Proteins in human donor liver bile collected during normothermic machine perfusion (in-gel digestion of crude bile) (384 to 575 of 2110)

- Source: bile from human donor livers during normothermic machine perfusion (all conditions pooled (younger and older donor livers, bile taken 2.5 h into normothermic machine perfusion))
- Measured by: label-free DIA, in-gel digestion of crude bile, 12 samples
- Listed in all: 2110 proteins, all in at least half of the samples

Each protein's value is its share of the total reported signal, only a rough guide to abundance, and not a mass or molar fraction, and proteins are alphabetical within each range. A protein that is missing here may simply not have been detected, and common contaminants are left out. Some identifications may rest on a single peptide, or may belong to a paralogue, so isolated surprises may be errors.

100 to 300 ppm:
gene_name	description
ACAT2	Acetyl-CoA acetyltransferase, cytosolic
ACTR2	Actin-related protein 2
ADH7	All-trans-retinol dehydrogenase [NAD(+)] ADH7
AFMID	Kynurenine formamidase
ALDH3A2	Aldehyde dehydrogenase family 3 member A2
ANG	Angiogenin
ANK1	Ankyrin-1
ANXA3	Annexin A3
ANXA5	Annexin A5
ANXA6	Annexin A6
APEX1	DNA repair nuclease/redox regulator APEX1
APOA4	Apolipoprotein A-IV
ARHGDIA	Rho GDP-dissociation inhibitor 1
ARPC1B	Actin-related protein 2/3 complex subunit 1B
ARPC2	Actin-related protein 2/3 complex subunit 2
ASPDH	Aspartate dehydrogenase domain-containing protein
ASPHD2	Aspartate beta-hydroxylase domain-containing protein 2
ATP1A1	Sodium/potassium-transporting ATPase subunit alpha-1
ATP5F1A	ATP synthase F(1) complex subunit alpha, mitochondrial
ATP5F1B	ATP synthase F(1) complex subunit beta, mitochondrial
ATP6V1B2	V-type proton ATPase subunit B, brain isoform
B2M	Beta-2-microglobulin
BBOX1	Gamma-butyrobetaine dioxygenase
BLMH	Bleomycin hydrolase
BLVRA	Biliverdin reductase A
C2	Complement C2
C8B	Complement component C8 beta chain
C8G	Complement component C8 gamma chain
CANX	Calnexin
CAPN5	Calpain-5
CAPNS1	Calpain small subunit 1
CCT3	T-complex protein 1 subunit gamma
CCT5	T-complex protein 1 subunit epsilon
CD163	Scavenger receptor cysteine-rich type 1 protein M130
CD47	Leukocyte surface antigen CD47
CFHR1	Complement factor H-related protein 1
CLIC4	Chloride intracellular channel protein 4
CLTC	Clathrin heavy chain 1
COL14A1	Collagen alpha-1(XIV) chain
CORO1C	Coronin-1C
CPB2	Carboxypeptidase B2
CPN1	Carboxypeptidase N catalytic chain
CPNE3	Copine-3
CPNE8	Copine-8
CPS1	Carbamoyl-phosphate synthase [ammonia], mitochondrial
CRYM	Ketimine reductase mu-crystallin
CST3	Cystatin-C
CSTB	Cystatin-B
CTSB	Cathepsin B
CTSL	Procathepsin L
CTSS	Cathepsin S
DCN	Decorin
DDAH1	N(G),N(G)-dimethylarginine dimethylaminohydrolase 1
DDX39B	Spliceosome RNA helicase DDX39B
DLD	Dihydrolipoyl dehydrogenase, mitochondrial
DMTN	Dematin
DPP3	Dipeptidyl peptidase 3
DPYS	Dihydropyrimidinase
DPYSL2	Dihydropyrimidinase-related protein 2
DSTN	Destrin
DYNLL2	Dynein light chain 2, cytoplasmic
EBF3	Transcription factor COE3
EFEMP1	EGF-containing fibulin-like extracellular matrix protein 1
EHD1	EH domain-containing protein 1
EIF4A1	Eukaryotic initiation factor 4A-I
EIF5	Eukaryotic translation initiation factor 5
EPB42	Protein 4.2
F9	Coagulation factor IX
FAM151A	Protein FAM151A
FASN	Fatty acid synthase
FCGBP	IgGFc-binding protein
FLNB	Filamin-B
FLOT1	Flotillin-1
FN3K	Fructosamine-3-kinase
FTH1	Ferritin heavy chain
GAA	Lysosomal alpha-glucosidase
GFUS	GDP-L-fucose synthase
GGCT	Gamma-glutamylcyclotransferase
GGH	Gamma-glutamyl hydrolase
GLO1	Lactoylglutathione lyase
GNAI2	Guanine nucleotide-binding protein G(i) subunit alpha-2
GNB1	Guanine nucleotide-binding protein G(I)/G(S)/G(T) subunit beta-1
GNMT	Glycine N-methyltransferase
GPC6	Glypican-6
GSS	Glutathione synthetase
GSTP1	Glutathione S-transferase P
HEBP1	Heme-binding protein 1
HEBP2	Heme-binding protein 2
HEXB	Beta-hexosaminidase subunit beta
HGD	Homogentisate 1,2-dioxygenase
HNRNPA2B1	Heterogeneous nuclear ribonucleoproteins A2/B1
HPRT1	Hypoxanthine-guanine phosphoribosyltransferase
HSP90B1	Endoplasmin
IGFBP1	Insulin-like growth factor-binding protein 1
IGHV3-15	Immunoglobulin heavy variable 3-15
IGHV3-35	Probable non-functional immunoglobulin heavy variable 3-35
IGHV3-38	Probable non-functional immunoglobulin heavy variable 3-38
IGHV3-49	Immunoglobulin heavy variable 3-49
IGHV3-64D	Immunoglobulin heavy variable 3-64D
IGHV3-72	Immunoglobulin heavy variable 3-72
IGKV3D-20	Immunoglobulin kappa variable 3D-20
IGKV4-1	Immunoglobulin kappa variable 4-1
IGLV3-19	Immunoglobulin lambda variable 3-19
IL1RAP	Interleukin-1 receptor accessory protein
LCP1	Plastin-2
LUM	Lumican
MGRN1	E3 ubiquitin-protein ligase MGRN1
MT-CO2	Cytochrome c oxidase subunit 2
MTMR9	Myotubularin-related protein 9
MYH10	Myosin-10
MYH11	Myosin-11
MYH9	Myosin-9
MYO1B	Unconventional myosin-Ib
NAPA	Alpha-soluble NSF attachment protein
NCL	Nucleolin
NHERF1	Na(+)/H(+) exchange regulatory cofactor NHE-RF1
NHERF2	Na(+)/H(+) exchange regulatory cofactor NHE-RF2
NME1	Nucleoside diphosphate kinase A
NUTF2	Nuclear transport factor 2
OLA1	Obg-like ATPase 1
PA2G4	Proliferation-associated protein 2G4
PABPC1	Polyadenylate-binding protein 1
PCBP2	Poly(rC)-binding protein 2
PCK1	Phosphoenolpyruvate carboxykinase, cytosolic [GTP]
PCMT1	Protein-L-isoaspartate(D-aspartate) O-methyltransferase
PDCD6IP	Programmed cell death 6-interacting protein
PDZK1	Na(+)/H(+) exchange regulatory cofactor NHE-RF3
PEPD	Xaa-Pro dipeptidase
PGAM1	Phosphoglycerate mutase 1
PGLS	6-phosphogluconolactonase
PKLR	Pyruvate kinase PKLR
PLTP	Phospholipid transfer protein
PON3	Serum paraoxonase/lactonase 3
PPP2R1A	Serine/threonine-protein phosphatase 2A 65 kDa regulatory subunit A alpha isoform
PRDX5	Peroxiredoxin-5, mitochondrial
PRG4	Proteoglycan 4
PRKACA	cAMP-dependent protein kinase catalytic subunit alpha
PRKAR2A	cAMP-dependent protein kinase type II-alpha regulatory subunit
PROS1	Vitamin K-dependent protein S
PRPS1	Ribose-phosphate pyrophosphokinase 1
PRPSAP2	Phosphoribosyl pyrophosphate synthase-associated protein 2
PRTN3	Myeloblastin
PSMA2	Proteasome subunit alpha type-2
PSMB2	Proteasome subunit beta type-2
PSMB3	Proteasome subunit beta type-3
PSMB4	Proteasome subunit beta type-4
PSMC1	26S proteasome regulatory subunit 4
PSMD2	26S proteasome non-ATPase regulatory subunit 2
PSME1	Proteasome activator complex subunit 1
PSME2	Proteasome activator complex subunit 2
PTPRF	Receptor-type tyrosine-protein phosphatase F
QPRT	Nicotinate-nucleotide pyrophosphorylase [carboxylating]
RAB11B	Ras-related protein Rab-11B
RAB35	Ras-related protein Rab-35
RAB5C	Ras-related protein Rab-5C
RAB8A	Ras-related protein Rab-8A
RACK1	Small ribosomal subunit protein RACK1
RHOA	Transforming protein RhoA
RNH1	Ribonuclease inhibitor
RPLP0	Large ribosomal subunit protein uL10
RRBP1	Ribosome-binding protein 1
S100A8	Protein S100-A8
SAR1B	Small COPII coat GTPase SAR1B
SEC14L2	SEC14-like protein 2
SERPINA10	Protein Z-dependent protease inhibitor
SH3BGRL3	SH3 domain-binding glutamic acid-rich-like protein 3
SLC25A6	ADP/ATP translocase 3
SMIM1	Small integral membrane protein 1
SPTA1	Spectrin alpha chain, erythrocytic 1
SPTBN1	Spectrin beta chain, non-erythrocytic 1
ST13	Hsc70-interacting protein
STARD10	START domain-containing protein 10
STIP1	Stress-induced-phosphoprotein 1
TCP1	T-complex protein 1 subunit alpha
TIMP1	Metalloproteinase inhibitor 1
TMPRSS2	Transmembrane protease serine 2
TPM3	Tropomyosin alpha-3 chain
TSPAN8	Tetraspanin-8
TUBB4B	Tubulin beta-4B chain
UBA1	Ubiquitin-like modifier-activating enzyme 1
UBE2K	Ubiquitin-conjugating enzyme E2 K
UBE2N	Ubiquitin-conjugating enzyme E2 N
UCHL3	Ubiquitin carboxyl-terminal hydrolase isozyme L3
UPB1	Beta-ureidopropionase
UROC1	Urocanate hydratase
USP5	Ubiquitin carboxyl-terminal hydrolase 5
VCL	Vinculin
VCP	Transitional endoplasmic reticulum ATPase
WBP2	WW domain-binding protein 2
WDR1	WD repeat-containing protein 1
XDH	Xanthine dehydrogenase/oxidase
XPO7	Exportin-7